Macaca fascicularis ENO1 (Alpha-enolase)

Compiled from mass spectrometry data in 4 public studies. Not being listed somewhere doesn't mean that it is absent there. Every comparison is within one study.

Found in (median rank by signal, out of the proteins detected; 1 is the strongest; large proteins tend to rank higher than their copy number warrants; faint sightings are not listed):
* cerebral cortex [rank 15 of 5300 (1 study)]
* spinal cord [rank 19 of 5200 (1 study)]
* sperm [rank 38 of 1500 (1 study)]
* cerebrospinal fluid [rank 200 of 640 (1 study)]

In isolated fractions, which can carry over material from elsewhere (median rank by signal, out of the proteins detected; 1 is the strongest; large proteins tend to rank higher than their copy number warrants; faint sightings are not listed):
* cerebral cortex, synaptosomes [rank 4 of 7900 (1 study)]